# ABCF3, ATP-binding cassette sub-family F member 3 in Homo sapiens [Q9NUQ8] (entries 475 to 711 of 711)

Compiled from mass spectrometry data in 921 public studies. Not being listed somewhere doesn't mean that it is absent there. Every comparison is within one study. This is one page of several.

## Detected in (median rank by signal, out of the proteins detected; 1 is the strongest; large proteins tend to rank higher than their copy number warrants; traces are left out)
* Hep3B2.1-7 cells | rank 3000 of 6600 (1 study)
* HPB-ALL cells | rank 2100 of 3200 (1 study)
* Flp-In 293 cells | rank 3300 of 7700 (1 study)
* THP-1 cells (Homo sapiens with Semliki Forest virus) | rank 2600 of 4900 (1 study)
* keratinocytes | rank 2500 of 4200 (4 studies, 2000 to 2800)
* myoblasts (Homo sapiens with Zika virus) | rank 2200 of 3300 (1 study)
* iPSC-derived myoblasts | rank 2900 of 5700 (1 study)
* HPAC cells | rank 3000 of 6100 (1 study)
* neuroepithelial stem cells | rank 2200 of 3200 (1 study)
* colon mucosa | rank 2700 of 4900 (1 study)
* activated CD4+ T cells | rank 2200 of 3400 (1 study)
* tonsil | rank 2700 of 5000 (1 study)
* iPSC-derived podocytes | rank 2200 of 3400 (1 study)
* Capan-2 cells | rank 2700 of 4900 (1 study)
* SK-N-BE(2) cells (Homo sapiens with Human alphaherpesvirus 3) | rank 2900 of 5600 (1 study)
* heart | rank 2500 of 4300 (2 studies, 2400 to 2600)
* OMM2.5 cells | rank 2200 of 3400 (1 study)
* urothelial tumor cells | rank 2400 of 3700 (1 study)
* thyroid gland | rank 2500 of 4100 (2 studies, 2400 to 2600)
* acute myeloid leukemia cells | rank 2500 of 4300 (1 study)
* right atrium | rank 2800 of 5200 (2 studies)
* imBMEP-A cells | rank 2300 of 3500 (1 study)
* HLE-B3 cells | rank 2600 of 4600 (1 study)
* iPSC-derived cortical neurons | rank 2900 of 5500 (2 studies, 1900 to 3800)
* induced regulatory T cells | rank 2300 of 3500 (1 study)
* high-grade glioma | rank 2600 of 4600 (1 study)
* cerebral organoids | rank 3200 of 6800 (5 studies, 2100 to 4200)
* BT40 cells | rank 2700 of 4600 (1 study)
* articular chondrocytes | rank 3300 of 7200 (1 study)
* EBC-1 cells | rank 3300 of 7100 (1 study)
* pancreatic tumor epithelium | rank 2200 of 3200 (1 study)
* monocytes | rank 2400 of 3900 (1 study)
* craniopharyngioma | rank 2400 of 3600 (1 study)
* hippocampus | rank 2700 of 4700 (2 studies, 2500 to 2900)
* NBL-S cells | rank 2500 of 3900 (1 study)
* NCI-H1650 cells | rank 2300 of 3300 (1 study)
* SNU-423 cells | rank 3200 of 6600 (1 study)
* CA1 region of hippocampus | rank 2900 of 5300 (1 study)
* spleen | rank 2200 of 3200 (1 study)
* double-positive cells | rank 3000 of 5800 (1 study)
* KGN cells | rank 2700 of 4600 (2 studies, 2100 to 3200)
* MD55A3 cells | rank 3500 of 7700 (1 study)
* HEL cells | rank 2900 of 5500 (1 study)
* meibomian gland carcinoma cells | rank 2400 of 3800 (1 study)
* cardiac organoids | rank 2900 of 5100 (2 studies, 2100 to 3600)
* white matter | rank 3300 of 6900 (1 study)
* neural progenitor cells | rank 3400 of 7300 (3 studies, 2300 to 3700)
* A549 cells (Homo sapiens with Human adenovirus C serotype 5) | rank 3000 of 5600 (1 study)
* fibroblasts (Homo sapiens with Human betaherpesvirus 5) | rank 3300 of 6900 (1 study)
* Expi293F cells | rank 2300 of 3400 (1 study)
* KARPAS-45 cells | rank 2300 of 3400 (1 study)
* PEER cells | rank 2400 of 3400 (1 study)
* 451Lu cells | rank 2500 of 4000 (1 study)
* entorhinal cortex | rank 2800 of 4800 (1 study)
* neurons | rank 3100 of 5800 (1 study)
* skull bone marrow | rank 2700 of 4300 (1 study)
* colon | rank 2700 of 4400 (3 studies, 2300 to 3900)
* neural stem cells | rank 3700 of 8400 (2 studies, 3400 to 4100)
* liver metastasis | rank 3400 of 7000 (1 study)
* A1847 cells | rank 2700 of 4400 (1 study)
* hematopoietic stem cells | rank 2400 of 3500 (1 study)
* iPSC-derived midbrain progenitor cells | rank 3400 of 6700 (1 study)
* CCRF-CEM cells | rank 2500 of 3600 (1 study)
* temporal cortex | rank 2900 of 4800 (2 studies, 2700 to 3000)
* perirhinal cortex | rank 2900 of 4900 (1 study)
* bronchoalveolar lavage fluid | rank 2800 of 4600 (1 study)
* substantia nigra | rank 2900 of 5000 (2 studies, 2800 to 3000)
* liver | rank 2900 of 5000 (12 studies, middle half 2500 to 3300)
* DKFZ-BT66 cells | rank 3200 of 5700 (1 study)
* 143B cells | rank 2800 of 4500 (1 study)
* RPTEC/TERT1 cells | rank 2600 of 4000 (1 study)
* pancreatic cancer cells | rank 3500 of 7000 (2 studies, 2300 to 4700)
* anterior lens capsule | rank 3100 of 5500 (1 study)
* intestinal organoid monolayers (Homo sapiens with microbial community) | rank 3400 of 6300 (1 study)
* HepAD38 cells | rank 2800 of 4400 (1 study)
* astrocytes (Homo sapiens with Severe acute respiratory syndrome coronavirus 2) | rank 3200 of 5600 (1 study)
* transplanted colon organoids | rank 2900 of 4700 (1 study)
* N/TERT keratinocytes | rank 2900 of 4700 (1 study)
* LP-1 cells | rank 3900 of 8100 (1 study)
* pelvis | rank 3200 of 5400 (1 study)
* ERα-CALUX cells | rank 3000 of 4700 (1 study)
* vertebra bone marrow | rank 3200 of 5400 (1 study)
* rectal cancer | rank 2800 of 4000 (1 study)
* brainstem | rank 2800 of 4000 (1 study)
* iPSC-derived cardiomyocyte differentiation culture | rank 2900 of 4400 (1 study)
* KURAMOCHI cells | rank 3100 of 5100 (1 study)
* lung tumor | rank 3600 of 6600 (3 studies, 2400 to 3700)
* pelvis bone marrow | rank 3300 of 5500 (1 study)
* proximal tubular epithelial cells | rank 3500 of 6400 (1 study)
* LM3 cells | rank 3200 of 5300 (1 study)
* telencephalic organoids | rank 3400 of 5900 (1 study)
* Burkitt lymphoma tumor | rank 3100 of 4900 (1 study)
* iPSC-derived cardiomyocytes | rank 3600 of 6400 (4 studies, 2400 to 4200)
* HEK293A cells | rank 3000 of 4400 (1 study)
* cerebral cortex | rank 3400 of 5500 (1 study)
* astrocytes (Homo sapiens with Human immunodeficiency virus 1 with Severe acute respiratory syndrome coronavirus 2) | rank 3400 of 5600 (1 study)
* RCC4 cells | rank 3600 of 6300 (1 study)
* JHOC-5 cells | rank 3800 of 6900 (2 studies, 3000 to 4600)
* DKFZ-BT40 cells | rank 3400 of 5600 (1 study)
* OV231 cells | rank 3900 of 7200 (1 study)
* Merkel cell carcinoma xenograft tumor (Homo sapiens with Mus musculus) | rank 5000 of 11000 (1 study)
* peripheral blood leukemia cells | rank 3600 of 5600 (3 studies, 3000 to 3800)
* head and neck squamous cell carcinoma tumor | rank 4700 of 9200 (1 study)
* LGG275 astrocytoma cells | rank 3600 of 5300 (1 study)
* vertebra | rank 3700 of 5700 (1 study)
* choroid plexus organoids | rank 3900 of 6300 (1 study)
* iPSC-derived midbrain dopaminergic neurons | rank 4100 of 6800 (2 studies, 3500 to 4700)
* peripheral blood AML blasts | rank 3700 of 5500 (1 study)
* enteroids | rank 4200 of 6300 (1 study)
* prostate cancer organoids | rank 4800 of 7100 (1 study)
* hippocampal graft (Homo sapiens with Mus musculus) | rank 5000 of 7600 (1 study)

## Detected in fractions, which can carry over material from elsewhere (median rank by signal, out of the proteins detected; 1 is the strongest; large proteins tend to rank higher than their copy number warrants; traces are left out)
* K562 cells, NP-40-soluble fraction | rank 810 of 5400 (1 study)
* angular gyrus, sarkosyl-insoluble fraction | rank 960 of 7500 (1 study)
* brain white matter, myelin | rank 780 of 4600 (1 study)
* Huh7 cells, cytoplasm | rank 990 of 5700 (1 study)
* RPMI 8226 cells, cell surface | rank 840 of 3400 (1 study)
* naive pluripotent stem cells, chromatin | rank 1200 of 5600 (1 study)
* IMR-90 cells, insoluble fraction | rank 1400 of 7300 (1 study)
* fibroblasts, cytosol (Homo sapiens with Murine respirovirus) | rank 1600 of 5900 (1 study)
* fibroblasts, cytosol | rank 1600 of 6100 (1 study)
* HEK293T cells, microsomes | rank 1700 of 6400 (1 study)
* engineered vascular tissue, ECM-enriched extract (guanidine) | rank 2000 of 7800 (1 study)

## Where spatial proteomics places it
* nucleus | MRC-5 cells, THP-1 cells
* cytosol | SGBS adipocytes, SGBS preadipocytes, iNeurons

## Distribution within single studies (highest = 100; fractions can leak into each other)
* PC-3 cells 100, RERF-LC-KJ cells 37, ABC-1 cells 7
* T47D cells 100, HCC1419 cells 65, MDA-MB-157 cells 54, HCC38 cells 54, down to CAL-51 cells 44
* liver sinusoidal endothelial cells 100, hepatocytes 58, hepatic stellate cells 55, Kupffer cells 15
* RKO cells 100, induced pluripotent stem cells 75, HT-29 cells 57
* A-498 cells 100, Caki-2 cells 78, Caki-1 cells 65, ECRF24 cells 57, down to ACHN cells 38
* UT-7 cells 100, HL-60 cells 98, KG-1 cells 86, SD-1 cells 83, down to ML-2 cells 46
* G-361 cells 100, SH-4 cells 85, SK-MEL-3 cells 79, SK-MEL-1 cells 69, down to A375 cells 44
* KYSE-270 cells 100, COR-L24 cells 61, TT cells 59, SU.86.86 cells 40
* CAL-33 cells 100, SK-N-AS cells 74, HEK293T cells 43, Jurkat cells 36
* HCT116 cells 100, U2OS cells 79, RPE1 cells 75, HEK293T cells 49
* PLC/PRF/5 cells 100, Huh7 cells 78, HuH-1 cells 74, PH5CH hepatocytes 73, down to HLE cells 41
* A431 cells 100, NCI-H1975 cells 81, SK-MEL-2 cells 79, MCF7 cells 71, down to SK-MEL-147 cells 45
* PANC-1 cells 100, SW1990 cells 72, MIA PaCa-2 cells 72, AsPC-1 cells 53, down to HPAC cells 41
* PLC/PRF/5 cells 100, Huh7 cells 78, HuH-1 cells 75, PH5CH cells 73, down to HLE cells 41
* CaOV3 cells 100, NIH:OVCAR-3 cells 89, OVSAHO cells 80, ES-2 cells 61, down to KURAMOCHI cells 35
* fractions of HEK293T cells: whole 100, microsomes 56, REEP5-positive ER membrane vesicles 53

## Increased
* human 22Rv1 prostate cancer cells vs human RWPE-1 benign prostate epithelial cells; 22Rv1 prostate cancer cells vs benign RWPE-1 cells, both in MEM: 1.7× (n=3)
* human Calu-3 cells; SARS-CoV-2 infection (24 h) vs mock: 1.8× (n=3)
* patient-derived GNS166 glioma stem cells cultured as adherent neural stem cell cultures; 5 µM FRB44 vs untreated: 1.6× (n=4)
* patient-derived GNS166 glioma stem cells cultured as adherent neural stem cell cultures; 5 µM FRB56 vs untreated: 1.7× (n=4)
* crude chromatin fraction of human HEK293 cells; heat shock vs control: 3.5× (n=3)
* crude chromatin fraction of human HEK293 cells; heat shock followed by recovery vs control: 2.7× (n=3)
* human HT-1080 fibrosarcoma cells; miR-940 overexpression vs control pre-miR transfection: 1.6× (n=4)
* H9 human embryonic stem cells differentiating into induced neurons by NGN2 induction; day 1 vs day 0 of neuronal differentiation: 1.8× (n=2)
* H9 human embryonic stem cells differentiating into induced neurons by NGN2 induction; day 2 vs day 0 of neuronal differentiation: 1.7× (n=2)
* H9 human embryonic stem cells differentiating into induced neurons by NGN2 induction; day 4 vs day 0 of neuronal differentiation: 1.4× (n=2)
* human jejunal enteroids derived from adult stem cells; apical-out suspension culture vs Matrigel culture, both in differentiation medium for 6 days: 1.6× (n=4)
* human KGN granulosa tumor cells; 50 µM forskolin (24 h) vs ethanol solvent control: 1.8× (n=3)
* immortalized human KM155C25 skeletal muscle satellite cells; differentiation day 4 (96 h) vs proliferating myoblasts (day -1): 1.3× (n=3)
* liver tissue from patients with hepatocellular carcinoma; hepatocellular carcinoma tumor vs adjacent non-tumor tissue: 1.7× (n=124)
* human LNCaP prostate cancer cells vs human RWPE-1 benign prostate epithelial cells; LNCaP prostate cancer cells vs benign RWPE-1 cells, both in MEM: 1.7× (n=3)
* lung tissue of non-small cell lung cancer patients; lung tumor vs normal tumor-adjacent tissue: 1.5× (n=25)
* early-stage non-small cell lung cancer tumours; squamous cell carcinoma vs adenocarcinoma: 1.4× (n=32)
* primary non-small cell lung tumours from patients; squamous cell carcinoma vs adenocarcinoma: 2.1× (n=24)
* laser-microdissected cells from FFPE lymph node tissue of a patient with composite lymphoma; classical Hodgkin lymphoma cells vs germinal centre B cells: quantified only in cHL (n=4, technical repeats)
* monocyte-derived myeloid cells from healthy human blood donors vs monocytes from healthy human blood donors; M2 macrophages vs monocytes: 1.8× (n=3)
* human MDA-MB-231 breast cancer cells vs human MCF-10A breast epithelial cells; MDA-MB-231 triple-negative breast cancer cells vs non-tumorigenic MCF-10A cells: 2.4× (n=9)
* human PC3 prostate cancer cells vs human RWPE-1 benign prostate epithelial cells; PC3 prostate cancer cells vs benign RWPE-1 cells, both in MEM: 2.3× (n=3)
* human induced pluripotent stem cell-derived retinal pigment epithelium monolayers; 48 h after enzymatic dissociation vs undissociated monolayer: 1.4× (n=3)
* human U-2 OS osteosarcoma cells; 32 °C vs 37 °C in CPSF6 knockdown cells: 1.6× (n=4)

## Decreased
* primary human brain astrocytes cultured from healthy cortical tissue; HIV-1 and SARS-CoV-2 co-infection vs mock: 1.3× (n=3)
* human cerebral organoids derived from stem cells; day 25 vs day 0 of differentiation: 1.6× (n=4)
* human cerebral organoids derived from stem cells; day 43 vs day 0 of differentiation: 1.5× (n=4)
* human cerebral organoids derived from stem cells; day 70 vs day 0 of differentiation: 1.4× (n=4)
* human cerebral organoids derived from stem cells; day 120 vs day 0 of differentiation: 1.4× (n=4)
* 10-week cortical organoids differentiated from human induced pluripotent stem cells vs human induced pluripotent stem cells (UCLiOO017-A-1 line); cortical organoids (IDMA medium) vs undifferentiated iPSCs: 2.7× (n=3)
* 10-week cortical organoids differentiated from human induced pluripotent stem cells vs human induced pluripotent stem cells (UCLiOO017-A-1 line); cortical organoids (BrainPhys medium) vs undifferentiated iPSCs: 1.9× (n=3)
* embryoid bodies differentiated from human hi12 iPSCs vs human hi12 induced pluripotent stem cells; embryoid bodies vs iPSCs: 1.4× (n=3)
* embryoid bodies differentiated from human H9 embryonic stem cells vs human H9 embryonic stem cells; embryoid body differentiation vs undifferentiated stem cells: 1.3× (n=3)
* human HEK293T cells; chronic heat stress 39 °C for 4 days vs 37 °C, wild type: 1.9× (n=3)
* human HEK293T cells; chronic heat stress 39 °C for 1 day vs 37 °C, Hsp90α knockout: 1.9× (n=3)
* human HEK293T cells; chronic heat stress 39 °C for 4 days vs 37 °C, Hsp90α knockout: 2.1× (n=3)
* human HEK293T cells; chronic heat stress 39 °C for 1 day vs 37 °C, Hsp90β knockout: 1.6× (n=3)
* human HEK293T cells; chronic heat stress 39 °C for 4 days vs 37 °C, Hsp90β knockout: 1.8× (n=3)
* human HFF-1 foreskin fibroblasts; HCMV infection (72 h) vs mock, in wild-type cells: 1.7× (n=4)
* human HL-60 acute myeloid leukemia cells; venetoclax-azacitidine resistant subline vs parental: 2.2× (n=4)
* human HT-1080 cells; PSTK knockout vs wild type: 1.6× (n=5)
* human HT-1080 cells; PSTK knockout vs wild type, both treated with BSO: 1.7× (n=5)
* human imBMEP-A immortalized bone marrow erythroid progenitor cells; day 7 vs day 0 of differentiation: 4.6× (n=8)
* H9 human embryonic stem cells differentiating into induced neurons by NGN2 induction; day 10 vs day 0 of neuronal differentiation: 1.3× (n=2)
* human iPSC-derived NGN2-induced glial-free excitatory neurons (igNeurons) differentiated from iPSCs; 9 days of differentiation vs undifferentiated iPSCs: 1.5× (n=3)
* macrophages differentiated from human induced pluripotent stem cells; IFNγ plus LPS vs IL-4 (48 h): 1.8× (n=3)
* human KOLF2.1J iPSCs differentiated into neurons in culture; day 14 of neuronal differentiation vs undifferentiated iPSCs: 1.6× (n=5)
* human Ff-I01 iPSCs differentiated into hepatocyte-like cells in 2D culture; day 7 of differentiation vs day 0 iPSCs: 1.6× (n=3)
* human Ff-I01 iPSCs differentiated into hepatocyte-like cells in 2D culture; day 17 of differentiation vs day 0 iPSCs: 2× (n=2)
* human K029A melanoma cells; chronic BRAF-inhibitor resistant vs parental, both DMSO-treated: 1.5× (n=3)
* human K562 cells with SNORD91A gene inactivated; PMA vs untreated, in SNORD91A-inactivated cells: 1.5× (n=4)
* human LUHMES cells differentiated towards neurons in culture; day 15 of differentiation vs day 0, wild type: 1.6× (n=3)
* mitochondria isolated from COX4I1-knockout human MOLM-13 leukemia cells; wild-type COX4I1 cDNA vs empty vector: 1.6× (n=3)
* extracellular vesicles secreted by human MOLM-14 acute myeloid leukemia cells; 100 nM crenolanib vs DMSO control: 1.4× (n=3)
* extracellular vesicles secreted by human MOLM-14 acute myeloid leukemia cells; 10 nM crenolanib plus 50 nM HPI-1 vs DMSO control: 1.4× (n=3)
* formalin-fixed paraffin-embedded pancreas tissue from people; pancreatic ductal adenocarcinoma vs normal: 1.6× (n=9)
* human PaTu-8902 pancreatic cancer cells; 5 uM brequinar (24 h) vs DMSO: 1.4× (n=3)
* human PaTu-8902 pancreatic cancer cells; 500 nM brequinar (7 days) vs DMSO: 2× (n=3)
* human PaTu-8902 pancreatic cancer cells; 5 uM brequinar (7 days) vs DMSO: 1.8× (n=3)
* single human PC3 prostate cancer cells; cisplatin-induced drug-resistant cells vs parental: 2.2× (n=72)
* human PSN1 pancreatic cancer cells; JNJ-64619178 plus indisulam (96 h) vs DMSO: 1.7× (n=8)
* human SH-SY5Y neuroblastoma cells; retinoic acid then retinoic acid plus TPA in 10% FBS for 6 days vs undifferentiated: 1.5× (n=3)
* human SU-DHL-6 diffuse large B cell lymphoma cells; DOT1L inhibitor plus EZH2 inhibitor vs DMSO: 1.9× (n=4)
* human U-2 OS osteosarcoma cells; CPSF6 knockdown vs non-silencing control, both at 37 °C: 1.8× (n=4)
* human U-2 OS osteosarcoma cells; CPSF6 knockdown vs non-silencing control, both at 39 °C: 1.6× (n=4)
* chromatin fraction of human U2OS cells; H2O2 (60 min) vs untreated: 2.2× (n=4)

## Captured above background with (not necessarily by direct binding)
* anti-FLAG pull-downs from human BT-12 atypical teratoid rhabdoid tumor cells; 3xFLAG-AMBRA1 pull-down vs 3xFLAG alone: quantified only in BT12 AMBRA1 (n=5)
* streptavidin pull-downs of biotinylated proteins from human cells with doxycycline-inducible TurboID fusions; RAF1 catalytic domain-TurboID vs GFP-TurboID, both in full medium: 2.7× (n=3)
* BioID streptavidin pull-downs of BirA*-GR from human Flp-In T-REx 293 cells vs streptavidin pull-downs of BirA* control from human Flp-In T-REx 293 cells; BirA*-GR pull-down vs BirA* alone, both vehicle-treated: 43× (n=2)
* streptavidin pull-downs of biotinylated proteins from human HEK293 Flp-In T-REx cells carrying BirA*-FLAG-HDLBP; BirA*-FLAG-HDLBP induced (doxycycline) vs uninduced, both with biotin: quantified only in HDLBP BioID (n=2)
* Af1521 macrodomain pull-downs from human HEK293T cells expressing YFP-PARP14 vs empty control-bead pull-downs from human HEK293T cells expressing YFP-PARP14; Af1521 beads vs empty beads, with macrodomain 1 mutant PARP14 expressed: 3× (n=5, technical repeats)
* streptavidin pull-downs of APEX2-labelled proteins from human HEK293T cells expressing APEX2 fusion constructs; wild-type ZFP36L1-APEX2 pull-down vs GFP-APEX2 control: 2× (n=3)
* anti-HA pull-downs from human HT29 colorectal cancer cells with doxycycline-induced transgene; POU5F1B-HA pull-down vs GFP control: 2× (n=3)
* anti-ITM2B immunoprecipitates from post-mortem human retina; mouse anti-ITM2B pull-down vs mouse IgG control: 8.7× (n=3, technical repeats)
* nucleic acid affinity pull-downs from lysates of human THP-1 cells; 2'5'OA vs ATP: quantified only in 2'5'OA (n=4)
* anti-GFP nanobody pull-downs from nuclear extracts of human U2OS cells; YFP-PML pull-down vs wild-type control pull-down, both treated with 1 uM arsenic for 2 h: quantified only in YFP-PML arsenic (n=4)

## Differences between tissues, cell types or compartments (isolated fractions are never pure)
* archival FFPE triple-negative breast cancer tissue, laser-microdissected cellular neighborhoods; immune-enriched vs tumor-enriched cellular neighborhood: 1.6× lower (n=4)
* Homo sapiens CD4+ T cells; nucleus vs cytosol, resting cells: 5.1× lower (n=3)
* Homo sapiens CD4+ T cells; membrane/organelle fraction vs cytosol, resting cells: 3.4× lower (n=3)
* laser-capture microdissected formalin-fixed lung tissue from humans; fibroblastic foci vs IPF alveoli: quantified only in IPF alveoli (n=12)
* Homo sapiens HEK293F cells; nuclear fraction vs cytoplasmic fraction: 5× lower (n=4)
* human HEK293T cells expressing cleavable epitope-tagged REEP5; microsomes vs cell lysate: 1.8× lower (n=3)
* Homo sapiens; HLE cells vs PH5CH hepatocytes: 1.8× lower (n=3)
* Homo sapiens; KURAMOCHI vs OVSAHO cells: 2.3× lower (n=6)
* Homo sapiens; KURAMOCHI vs NIHOVCAR3 cells: 2.5× lower (n=6)
* Homo sapiens; KURAMOCHI vs CAOV3 cells: 2.9× lower (n=6)
* human neural stem cells; nucleus vs cytosol: 1.6× lower (n=4)
* Homo sapiens; RKO cells vs iPSCs: 1.3× higher (n=3)

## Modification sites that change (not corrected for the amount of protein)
* S115 phosphorylation (Q9NUQ8): human retinal pigment epithelial cells; okadaic acid vs untreated: 1.9× higher (n=3)
* S116 phosphorylation (Q9NUQ8): human RPE1 epithelial cells; DYRK1B-SFB overexpression (doxycycline, 36 h) vs DYRK1B control line: 2.1× higher (n=2)
* S308 phosphorylation (Q9NUQ8): human pancreatic ductal adenocarcinoma cells; copanlisib (24 h) vs vehicle control (24 h): 2.4× higher (n=3)
* S308 phosphorylation (Q9NUQ8): human pancreatic ductal adenocarcinoma cells; copanlisib plus subasumstat (24 h) vs vehicle control (24 h): 2.4× higher (n=3)
* S83 phosphorylation (Q9NUQ8): human OVCAR5 ovarian cancer cells; cisplatin for 24 h vs untreated, V5 control cells: 3.8× lower (n=4)
* S83 phosphorylation (Q9NUQ8): human OVCAR5 ovarian cancer cells; cisplatin for 24 h vs untreated, V5-CT45 cells: 2.3× lower (n=4)
* S83 phosphorylation (Q9NUQ8): human PANC-1 pancreatic carcinoma cells; vvDD-IL2 vaccinia virus infection vs mock: 3.5× higher (n=4)
* S83 phosphorylation (Q9NUQ8): human retinal pigment epithelial cells; okadaic acid vs untreated: 2.3× higher (n=3)
* Y100 phosphorylation (Q9NUQ8): human BL-2 Burkitt lymphoma cells; 30 min anti-IgM stimulation vs unstimulated, both with DMSO solvent: 2.8× higher (n=2)